Probable eukaryotic initiation factor 4A (Tc00.1047053510741.180), Trypanosoma cruzi

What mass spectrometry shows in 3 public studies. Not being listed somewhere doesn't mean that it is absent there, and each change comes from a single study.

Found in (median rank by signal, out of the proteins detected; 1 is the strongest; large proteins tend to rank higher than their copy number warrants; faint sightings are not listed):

• cultured cells [rank 560 of 2600 (2 studies, 340 to 780)]
• cultured cells (Trypanosoma cruzi with Rattus norvegicus) [rank 760 of 3100 (1 study)]
• epimastigotes [rank 1900 of 7500 (1 study)]
• cultured cells [rank 970 of 1900 (1 study)]
• amastigotes [rank 2300 of 4700 (1 study)]

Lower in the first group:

• Trypanosoma cruzi Sylvio X10 metacyclic trypomastigotes purified from culture vs Trypanosoma cruzi Sylvio X10 epimastigotes from axenic culture; metacyclic trypomastigotes vs epimastigotes: 2.3x (n=4)
• Trypanosoma cruzi Sylvio X10 amastigotes purified from infected H9-C2 cardiomyocyte cultures vs Trypanosoma cruzi Sylvio X10 epimastigotes from axenic culture; amastigotes vs epimastigotes: 2.1x (n=4)
• Trypanosoma cruzi Sylvio X10 cell culture-derived trypomastigotes from infected H9-C2 cardiomyocyte cultures vs Trypanosoma cruzi Sylvio X10 epimastigotes from axenic culture; cell-derived trypomastigotes vs epimastigotes: 1.5x (n=4)